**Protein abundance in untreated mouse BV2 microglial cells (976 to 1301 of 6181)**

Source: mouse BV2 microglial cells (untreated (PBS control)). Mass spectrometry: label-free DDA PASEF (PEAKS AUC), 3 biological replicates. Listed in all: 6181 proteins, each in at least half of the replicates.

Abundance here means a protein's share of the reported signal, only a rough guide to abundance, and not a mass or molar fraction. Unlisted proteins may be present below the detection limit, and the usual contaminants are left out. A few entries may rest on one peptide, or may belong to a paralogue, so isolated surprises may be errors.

976. Vapb, Vesicle-associated membrane protein-associated protein B; 220 ppm
977. Dstn, Destrin; 220 ppm
978. Muc4, Mucin-4; 220 ppm
979. Idh3g, Isocitrate dehydrogenase [NAD] subunit gamma 1, mitochondrial; 220 ppm
980. Ppm1g, Protein phosphatase 1G; 220 ppm
981. Rbm14, RNA-binding protein 14; 220 ppm
982. Arpc3, Actin-related protein 2/3 complex subunit 3; 220 ppm
983. Dap3, Small ribosomal subunit protein mS29; 220 ppm
984. Lman2, Vesicular integral-membrane protein VIP36; 220 ppm
985. Ostf1, Osteoclast-stimulating factor 1; 220 ppm
986. Naa50, N-alpha-acetyltransferase 50; 210 ppm
987. Acin1, Apoptotic chromatin condensation inducer in the nucleus; 210 ppm
988. Lonp1, Lon protease homolog, mitochondrial; 210 ppm
989. Tbc1d5, TBC1 domain family member 5; 210 ppm
990. Etfb, Electron transfer flavoprotein subunit beta; 210 ppm
991. Vav1, Proto-oncogene vav; 210 ppm
992. Itga5, Integrin alpha-5; 210 ppm
993. Uchl5, Ubiquitin carboxyl-terminal hydrolase isozyme L5; 210 ppm
994. Atp6v1h, V-type proton ATPase subunit H; 210 ppm
995. Clpp, ATP-dependent Clp protease proteolytic subunit, mitochondrial; 210 ppm
996. Dynlrb1, Dynein light chain roadblock-type 1; 210 ppm
997. Wdr43, WD repeat-containing protein 43; 210 ppm
998. Tsr1, Pre-rRNA-processing protein TSR1 homolog; 210 ppm
999. Gid8, Glucose-induced degradation protein 8 homolog; 210 ppm
1000. Ehmt2, Histone-lysine N-methyltransferase EHMT2; 210 ppm
1001. Prkcd, Protein kinase C delta type; 210 ppm
1002. Sltm, SAFB-like transcription modulator; 210 ppm
1003. Slc3a2, Amino acid transporter heavy chain SLC3A2; 210 ppm
1004. Aip, AH receptor-interacting protein; 210 ppm
1005. Rab2a, Ras-related protein Rab-2A; 210 ppm
1006. Plaa, Phospholipase A-2-activating protein; 210 ppm
1007. Prpf3, U4/U6 small nuclear ribonucleoprotein Prp3; 210 ppm
1008. Acadm, Medium-chain specific acyl-CoA dehydrogenase, mitochondrial; 210 ppm
1009. Dnajb11, DnaJ homolog subfamily B member 11; 210 ppm
1010. Pitpna, Phosphatidylinositol transfer protein alpha isoform; 210 ppm
1011. Myg1, MYG1 exonuclease; 210 ppm
1012. Spout1, 28S rRNA (uridine-N(3))-methyltransferase; 210 ppm
1013. Map1s, Microtubule-associated protein 1S; 210 ppm
1014. Ddx27, Probable ATP-dependent RNA helicase DDX27; 210 ppm
1015. Pik3r4, Phosphoinositide 3-kinase regulatory subunit 4; 210 ppm
1016. Lsm4, U6 snRNA-associated Sm-like protein LSm4; 210 ppm
1017. RTRAF, RNA transcription, translation and transport factor protein; 210 ppm
1018. Pcmt1, Protein-L-isoaspartate(D-aspartate) O-methyltransferase; 210 ppm
1019. Epb41l2, Band 4.1-like protein 2; 210 ppm
1020. Nvl, Nuclear valosin-containing protein-like; 210 ppm
1021. Psmd13, 26S proteasome non-ATPase regulatory subunit 13; 210 ppm
1022. Snrpb2, U2 small nuclear ribonucleoprotein B''; 210 ppm
1023. Tcerg1, Transcription elongation regulator 1; 210 ppm
1024. Vasp, Vasodilator-stimulated phosphoprotein; 210 ppm
1025. Shtn1, Shootin-1; 210 ppm
1026. Rpl13a, Large ribosomal subunit protein uL13; 210 ppm
1027. Nop14, Nucleolar protein 14; 210 ppm
1028. Ddx46, Probable ATP-dependent RNA helicase DDX46; 210 ppm
1029. Vps13c, Intermembrane lipid transfer protein VPS13C; 210 ppm
1030. Cd14, Monocyte differentiation antigen CD14; 210 ppm
1031. Elmo1, Engulfment and cell motility protein 1; 210 ppm
1032. Ssr2, Translocon-associated protein subunit beta; 210 ppm
1033. Ciapin1, Anamorsin; 210 ppm
1034. Pdcd6, Programmed cell death protein 6; 200 ppm
1035. Eml4, Echinoderm microtubule-associated protein-like 4; 200 ppm
1036. Brd2, Bromodomain-containing protein 2; 200 ppm
1037. Tfrc, Transferrin receptor protein 1; 200 ppm
1038. Gins1, DNA replication complex GINS protein PSF1; 200 ppm
1039. Srfbp1, Serum response factor-binding protein 1; 200 ppm
1040. Copz1, Coatomer subunit zeta-1; 200 ppm
1041. Vps26a, Vacuolar protein sorting-associated protein 26A; 200 ppm
1042. Piwil2, Piwi-like protein 2; 200 ppm
1043. Rpf2, Ribosome production factor 2 homolog; 200 ppm
1044. Ctnnd1, Catenin delta-1; 200 ppm
1045. Elp3, Elongator complex protein 3; 200 ppm
1046. Rbbp7, Histone-binding protein RBBP7; 200 ppm
1047. Rb1cc1, RB1-inducible coiled-coil protein 1; 200 ppm
1048. Lbr, Delta(14)-sterol reductase LBR; 200 ppm
1049. Ndufa6, NADH dehydrogenase [ubiquinone] 1 alpha subcomplex subunit 6; 200 ppm
1050. Tecr, Very-long-chain enoyl-CoA reductase; 200 ppm
1051. Slc39a7, Zinc transporter SLC39A7; 200 ppm
1052. Cebpz, CCAAT/enhancer-binding protein zeta; 200 ppm
1053. Gpx1, Glutathione peroxidase 1; 200 ppm
1054. Ddost, Dolichyl-diphosphooligosaccharide--protein glycosyltransferase 48 kDa subunit; 200 ppm
1055. Crx, Cone-rod homeobox protein; 200 ppm
1056. Nans, N-acetylneuraminate-9-phosphate synthase; 200 ppm
1057. Atp5me, ATP synthase F(0) complex subunit e, mitochondrial; 200 ppm
1058. Ppp1r2, Protein phosphatase inhibitor 2; 200 ppm
1059. Cul4b, Cullin-4B; 200 ppm
1060. Cox6a1, Cytochrome c oxidase subunit 6A1, mitochondrial; 200 ppm
1061. Dnm1l, Dynamin-1-like protein; 200 ppm
1062. Nudcd2, NudC domain-containing protein 2; 200 ppm
1063. Arhgef1, Rho guanine nucleotide exchange factor 1; 200 ppm
1064. Psma4, Proteasome subunit alpha type-4; 200 ppm
1065. Mphosph10, U3 small nucleolar ribonucleoprotein protein MPP10; 200 ppm
1066. Yars1, Tyrosine--tRNA ligase, cytoplasmic; 200 ppm
1067. Anxa7, Annexin A7; 200 ppm
1068. Anxa6, Annexin A6; 200 ppm
1069. Eif2ak2, Interferon-induced, double-stranded RNA-activated protein kinase; 200 ppm
1070. Mrps28, Small ribosomal subunit protein bS1m; 200 ppm
1071. H2-D1; 200 ppm
1072. Sec13, Protein SEC13 homolog; 200 ppm
1073. Lpl, Lipoprotein lipase; 200 ppm
1074. Snu13, NHP2-like protein 1; 200 ppm
1075. Rnaseh2c, Ribonuclease H2 subunit C; 200 ppm
1076. Chchd2, Coiled-coil-helix-coiled-coil-helix domain-containing protein 2; 200 ppm
1077. Wdr75, WD repeat-containing protein 75; 200 ppm
1078. Mrps34, Small ribosomal subunit protein mS34; 200 ppm
1079. Mapk1, Mitogen-activated protein kinase 1; 200 ppm
1080. Rrs1, Ribosome biogenesis regulatory protein homolog; 200 ppm
1081. Pacsin2, Protein kinase C and casein kinase substrate in neurons protein 2; 200 ppm
1082. Cpd, Carboxypeptidase D; 190 ppm
1083. Scp2, Sterol carrier protein 2; 190 ppm
1084. Ndufv1, NADH dehydrogenase [ubiquinone] flavoprotein 1, mitochondrial; 190 ppm
1085. Bola2, BolA-like protein 2; 190 ppm
1086. Metap2, Methionine aminopeptidase 2; 190 ppm
1087. U2surp, U2 snRNP-associated SURP motif-containing protein; 190 ppm
1088. Acat2, Acetyl-CoA acetyltransferase, cytosolic; 190 ppm
1089. Elac2, Zinc phosphodiesterase ELAC protein 2; 190 ppm
1090. Slc25a13, Electrogenic aspartate/glutamate antiporter SLC25A13, mitochondrial; 190 ppm
1091. Fxr2, RNA-binding protein FXR2; 190 ppm
1092. Mtpn, Myotrophin; 190 ppm
1093. Psmd8, 26S proteasome non-ATPase regulatory subunit 8; 190 ppm
1094. Smyd5, Protein-lysine N-trimethyltransferase SMYD5; 190 ppm
1095. Txn, Thioredoxin; 190 ppm
1096. Txn2, Thioredoxin, mitochondrial; 190 ppm
1097. Nif3l1, NIF3-like protein 1; 190 ppm
1098. Dpm1, Dolichol-phosphate mannosyltransferase subunit 1; 190 ppm
1099. Heatr6, HEAT repeat-containing protein 6; 190 ppm
1100. Hadha, Trifunctional enzyme subunit alpha, mitochondrial; 190 ppm
1101. Elob, Elongin-B; 190 ppm
1102. Pls3, Plastin-3; 190 ppm
1103. Gpd2, Glycerol-3-phosphate dehydrogenase, mitochondrial; 190 ppm
1104. Psme3, Proteasome activator complex subunit 3; 190 ppm
1105. Cops2, COP9 signalosome complex subunit 2; 190 ppm
1106. Get3, ATPase GET3; 190 ppm
1107. Snx18, Sorting nexin-18; 190 ppm
1108. Snrpa1, U2 small nuclear ribonucleoprotein A'; 190 ppm
1109. Srp68, Signal recognition particle subunit SRP68; 190 ppm
1110. Crnkl1, Crooked neck-like protein 1; 190 ppm
1111. Hic2, Hypermethylated in cancer 2 protein; 190 ppm
1112. Ckap5, Cytoskeleton-associated protein 5; 190 ppm
1113. Frg1, Protein FRG1; 190 ppm
1114. Ddx39b, Spliceosome RNA helicase Ddx39b; 190 ppm
1115. Acadvl, Very long-chain specific acyl-CoA dehydrogenase, mitochondrial; 190 ppm
1116. Smc1a, Structural maintenance of chromosomes protein 1A; 190 ppm
1117. FAM120A, Constitutive coactivator of PPAR-gamma-like protein 1; 190 ppm
1118. Cbfb, Core-binding factor subunit beta; 190 ppm
1119. Slc25a4, ADP/ATP translocase 1; 190 ppm
1120. Actl6a, Actin-like protein 6A; 190 ppm
1121. Sec31a, Protein transport protein Sec31A; 190 ppm
1122. Cops5, COP9 signalosome complex subunit 5; 190 ppm
1123. Stap1, Signal-transducing adaptor protein 1; 190 ppm
1124. Ndufb10, NADH dehydrogenase [ubiquinone] 1 beta subcomplex subunit 10; 190 ppm
1125. Rrp9, U3 small nucleolar RNA-interacting protein 2; 190 ppm
1126. Aifm1, Apoptosis-inducing factor 1, mitochondrial; 180 ppm
1127. Mri1, Methylthioribose-1-phosphate isomerase; 180 ppm
1128. Ranbp2, E3 SUMO-protein ligase RanBP2; 180 ppm
1129. Rpa1, Replication protein A 70 kDa DNA-binding subunit; 180 ppm
1130. Mccc1, Methylcrotonoyl-CoA carboxylase subunit alpha, mitochondrial; 180 ppm
1131. Fkbp2, Peptidyl-prolyl cis-trans isomerase FKBP2; 180 ppm
1132. Afg3l2, Mitochondrial inner membrane m-AAA protease component AFG3L2; 180 ppm
1133. Syk, Tyrosine-protein kinase SYK; 180 ppm
1134. Srrm1, Serine/arginine repetitive matrix protein 1; 180 ppm
1135. Son, Protein SON; 180 ppm
1136. Utp14a, U3 small nucleolar RNA-associated protein 14 homolog A; 180 ppm
1137. Gemin5, Gem-associated protein 5; 180 ppm
1138. Hsd17b12, Very-long-chain 3-oxoacyl-CoA reductase; 180 ppm
1139. Pak1ip1, p21-activated protein kinase-interacting protein 1; 180 ppm
1140. Ewsr1, RNA-binding protein EWS; 180 ppm
1141. Cox6c, Cytochrome c oxidase subunit 6C; 180 ppm
1142. Ccar2, Cell cycle and apoptosis regulator protein 2; 180 ppm
1143. Gfpt1, Glutamine--fructose-6-phosphate aminotransferase [isomerizing] 1; 180 ppm
1144. Csrp1, Cysteine and glycine-rich protein 1; 180 ppm
1145. Rnmt, mRNA cap guanine-N(7) methyltransferase; 180 ppm
1146. Ndufs2, NADH dehydrogenase [ubiquinone] iron-sulfur protein 2, mitochondrial; 180 ppm
1147. Vbp1, Prefoldin subunit 3; 180 ppm
1148. Snx9, Sorting nexin-9; 180 ppm
1149. Hells, Lymphocyte-specific helicase; 180 ppm
1150. Pck2, Phosphoenolpyruvate carboxykinase [GTP], mitochondrial; 180 ppm
1151. Bcap31, B-cell receptor-associated protein 31; 180 ppm
1152. Mtus1, Microtubule-associated tumor suppressor 1 homolog; 180 ppm
1153. Fxn, Frataxin, mitochondrial; 180 ppm
1154. Pepd, Xaa-Pro dipeptidase; 180 ppm
1155. Msh2, DNA mismatch repair protein Msh2; 180 ppm
1156. Hsd17b4, Peroxisomal multifunctional enzyme type 2; 180 ppm
1157. Acot7, Cytosolic acyl coenzyme A thioester hydrolase; 180 ppm
1158. Rtn3, Reticulon-3; 180 ppm
1159. Dpp3, Dipeptidyl peptidase 3; 180 ppm
1160. Acp1, Low molecular weight phosphotyrosine protein phosphatase; 180 ppm
1161. Uhrf1, E3 ubiquitin-protein ligase UHRF1; 180 ppm
1162. Rpp30, Ribonuclease P protein subunit p30; 180 ppm
1163. Pbdc1, Protein PBDC1; 180 ppm
1164. Bcas2, Pre-mRNA-splicing factor SPF27; 180 ppm
1165. Igf2bp2, Insulin-like growth factor 2 mRNA-binding protein 2; 180 ppm
1166. Ftsj3, pre-rRNA 2'-O-ribose RNA methyltransferase FTSJ3; 180 ppm
1167. Dock2, Dedicator of cytokinesis protein 2; 180 ppm
1168. Nemf, Ribosome quality control complex subunit NEMF; 180 ppm
1169. Atp2a1, Sarcoplasmic/endoplasmic reticulum calcium ATPase 1; 180 ppm
1170. Mrps18b, Small ribosomal subunit protein mS40; 180 ppm
1171. Card9, Caspase recruitment domain-containing protein 9; 180 ppm
1172. Mrps6, Small ribosomal subunit protein bS6m; 180 ppm
1173. Arhgef2, Rho guanine nucleotide exchange factor 2; 180 ppm
1174. Mdc1, Mediator of DNA damage checkpoint protein 1; 180 ppm
1175. Stat1, Signal transducer and activator of transcription 1; 180 ppm
1176. Ahctf1, Protein ELYS; 180 ppm
1177. Serpinb6, Serpin B6; 180 ppm
1178. Celf1, CUGBP Elav-like family member 1; 180 ppm
1179. Huwe1, E3 ubiquitin-protein ligase HUWE1; 180 ppm
1180. Poldip2, Polymerase delta-interacting protein 2; 180 ppm
1181. Kif15, Kinesin-like protein KIF15; 170 ppm
1182. Yrdc, Threonylcarbamoyl-AMP synthase; 170 ppm
1183. Oasl1, 2'-5'-oligoadenylate synthase-like protein 1; 170 ppm
1184. Psmd7, 26S proteasome non-ATPase regulatory subunit 7; 170 ppm
1185. Usp10, Ubiquitin carboxyl-terminal hydrolase 10; 170 ppm
1186. Helz2, 3'-5' exoribonuclease HELZ2; 170 ppm
1187. Pmpcb, Mitochondrial-processing peptidase subunit beta; 170 ppm
1188. Alyref, THO complex subunit 4; 170 ppm
1189. Snx5, Sorting nexin-5; 170 ppm
1190. Tjp2, Tight junction protein 2; 170 ppm
1191. Nt5c2, Cytosolic purine 5'-nucleotidase; 170 ppm
1192. Rbm17, Splicing factor 45; 170 ppm
1193. Nsf, Vesicle-fusing ATPase; 170 ppm
1194. Igbp1b, Immunoglobulin-binding protein 1b; 170 ppm
1195. Dusp3, Dual specificity protein phosphatase 3; 170 ppm
1196. Psme2, Proteasome activator complex subunit 2; 170 ppm
1197. Skp1, S-phase kinase-associated protein 1; 170 ppm
1198. Akap8l, A-kinase anchor protein 8-like; 170 ppm
1199. Ndufa4, Cytochrome c oxidase subunit NDUFA4; 170 ppm
1200. Ciao1, Probable cytosolic iron-sulfur protein assembly protein CIAO1; 170 ppm
1201. Rala, Ras-related protein Ral-A; 170 ppm
1202. Hmgcl, Hydroxymethylglutaryl-CoA lyase, mitochondrial; 170 ppm
1203. Gcat, 2-amino-3-ketobutyrate coenzyme A ligase, mitochondrial; 170 ppm
1204. Noc4l, Nucleolar complex protein 4 homolog; 170 ppm
1205. Snrpg, Small nuclear ribonucleoprotein G; 170 ppm
1206. Tomm40, Mitochondrial import receptor subunit TOM40 homolog; 170 ppm
1207. Atp6v0a1, V-type proton ATPase 116 kDa subunit a 1; 170 ppm
1208. Tomm34, Mitochondrial import receptor subunit TOM34; 170 ppm
1209. Tmed2, Transmembrane emp24 domain-containing protein 2; 170 ppm
1210. Znf260, Zinc finger protein 260; 170 ppm
1211. Pfdn6, Prefoldin subunit 6; 170 ppm
1212. P4ha1, Prolyl 4-hydroxylase subunit alpha-1; 170 ppm
1213. Snrpc, U1 small nuclear ribonucleoprotein C; 170 ppm
1214. Nup98, Nuclear pore complex protein Nup98-Nup96; 170 ppm
1215. Arhgap1, Rho GTPase-activating protein 1; 170 ppm
1216. Hspa2, Heat shock-related 70 kDa protein 2; 170 ppm
1217. Tm9sf2, Transmembrane 9 superfamily member 2; 170 ppm
1218. Snw1, SNW domain-containing protein 1; 170 ppm
1219. Plxnb2, Plexin-B2; 170 ppm
1220. Dbnl, Drebrin-like protein; 170 ppm
1221. Jpt2, Jupiter microtubule associated homolog 2; 170 ppm
1222. Rprd1b, Regulation of nuclear pre-mRNA domain-containing protein 1B; 170 ppm
1223. Copb2, Coatomer subunit beta'; 170 ppm
1224. Tanc1, Protein TANC1; 170 ppm
1225. Oxsr1, Serine/threonine-protein kinase OSR1; 170 ppm
1226. Psmd5, 26S proteasome non-ATPase regulatory subunit 5; 170 ppm
1227. Anp32c, Putative acidic leucine-rich nuclear phosphoprotein 32 family member C; 160 ppm
1228. Stat3, Signal transducer and activator of transcription 3; 160 ppm
1229. Utp3, Something about silencing protein 10; 160 ppm
1230. Rrm2, Ribonucleoside-diphosphate reductase subunit M2; 160 ppm
1231. Pus1, Pseudouridylate synthase 1 homolog; 160 ppm
1232. Uba6, Ubiquitin-like modifier-activating enzyme 6; 160 ppm
1233. Zc3h14, Zinc finger CCCH domain-containing protein 14; 160 ppm
1234. Edc4, Enhancer of mRNA-decapping protein 4; 160 ppm
1235. Snrnp40, U5 small nuclear ribonucleoprotein 40 kDa protein; 160 ppm
1236. Rgs3, Regulator of G-protein signaling 3; 160 ppm
1237. Gigyf2, GRB10-interacting GYF protein 2; 160 ppm
1238. Ubap2, Ubiquitin-associated protein 2; 160 ppm
1239. Bysl, Bystin; 160 ppm
1240. Rab32, Ras-related protein Rab-32; 160 ppm
1241. Tmed9, Transmembrane emp24 domain-containing protein 9; 160 ppm
1242. Bud23, 18S rRNA (guanine-N(7))-methyltransferase; 160 ppm
1243. Dhodh, Dihydroorotate dehydrogenase (quinone), mitochondrial; 160 ppm
1244. Eif1ad, Probable RNA-binding protein EIF1AD; 160 ppm
1245. Hspbap1, HSPB1-associated protein 1; 160 ppm
1246. Cwc27, Spliceosome-associated protein CWC27 homolog; 160 ppm
1247. Uchl1, Ubiquitin carboxyl-terminal hydrolase isozyme L1; 160 ppm
1248. Dgkz, Diacylglycerol kinase zeta; 160 ppm
1249. Glrx3, Glutaredoxin-3; 160 ppm
1250. Fmr1, Fragile X messenger ribonucleoprotein 1; 160 ppm
1251. Samhd1, Deoxynucleoside triphosphate triphosphohydrolase SAMHD1; 160 ppm
1252. Cisd1, CDGSH iron-sulfur domain-containing protein 1; 160 ppm
1253. Rnpep, Aminopeptidase B; 160 ppm
1254. Zc3h4, Zinc finger CCCH domain-containing protein 4; 160 ppm
1255. Nol10, Nucleolar protein 10; 160 ppm
1256. Smc4, Structural maintenance of chromosomes protein 4; 160 ppm
1257. Acaa1a, 3-ketoacyl-CoA thiolase A, peroxisomal; 160 ppm
1258. Casp3, Caspase-3; 160 ppm
1259. Sh3bgrl3, SH3 domain-binding glutamic acid-rich-like protein 3; 160 ppm
1260. Riox2, Ribosomal oxygenase 2; 160 ppm
1261. Ptk2b, Protein-tyrosine kinase 2-beta; 160 ppm
1262. Aldh9a1, 4-trimethylaminobutyraldehyde dehydrogenase; 160 ppm
1263. Degs1, Sphingolipid delta(4)-desaturase DES1; 160 ppm
1264. Zc3h11a, Zinc finger CCCH domain-containing protein 11A; 160 ppm
1265. Akap1, A-kinase anchor protein 1, mitochondrial; 160 ppm
1266. Eif3m, Eukaryotic translation initiation factor 3 subunit M; 160 ppm
1267. Hip1, Huntingtin-interacting protein 1; 160 ppm
1268. Itpa, Inosine triphosphate pyrophosphatase; 160 ppm
1269. Dnm2, Dynamin-2; 160 ppm
1270. Polr2h, DNA-directed RNA polymerases I, II, and III subunit RPABC3; 160 ppm
1271. Txndc12, Thioredoxin domain-containing protein 12; 160 ppm
1272. Bola1, BolA-like protein 1; 160 ppm
1273. Rpl22l1, Ribosomal protein eL22-like 1; 160 ppm
1274. Ccdc9, Coiled-coil domain-containing protein 9; 160 ppm
1275. Snx6, Sorting nexin-6; 160 ppm
1276. Ppm1e, Protein phosphatase 1E; 160 ppm
1277. Gtf2e1, General transcription factor IIE subunit 1; 160 ppm
1278. Nup85, Nuclear pore complex protein Nup85; 160 ppm
1279. Llph, Protein LLP homolog; 150 ppm
1280. Sec61b, Protein transport protein Sec61 subunit beta; 150 ppm
1281. Suclg2, Succinate--CoA ligase [GDP-forming] subunit beta, mitochondrial; 150 ppm
1282. Nudt5, ADP-sugar pyrophosphatase; 150 ppm
1283. Btk, Tyrosine-protein kinase BTK; 150 ppm
1284. Prkar2a, cAMP-dependent protein kinase type II-alpha regulatory subunit; 150 ppm
1285. Fermt3, Fermitin family homolog 3; 150 ppm
1286. Slc38a2, Sodium-coupled neutral amino acid symporter 2; 150 ppm
1287. Sirpa, Tyrosine-protein phosphatase non-receptor type substrate 1; 150 ppm
1288. Atl3, Atlastin-3; 150 ppm
1289. Gmip, GEM-interacting protein; 150 ppm
1290. Rif1, Telomere-associated protein RIF1; 150 ppm
1291. Ndufab1, Acyl carrier protein, mitochondrial; 150 ppm
1292. Twf2, Twinfilin-2; 150 ppm
1293. Gtf2f2, General transcription factor IIF subunit 2; 150 ppm
1294. Dcaf13, DDB1- and CUL4-associated factor 13; 150 ppm
1295. Glo1, Lactoylglutathione lyase; 150 ppm
1296. Ecpas, Proteasome adapter and scaffold protein ECM29; 150 ppm
1297. Kctd12, BTB/POZ domain-containing protein KCTD12; 150 ppm
1298. Nln, Neurolysin, mitochondrial; 150 ppm
1299. Tsta3; 150 ppm
1300. Acadl, Long-chain specific acyl-CoA dehydrogenase, mitochondrial; 150 ppm
1301. Sap18, Histone deacetylase complex subunit SAP18; 150 ppm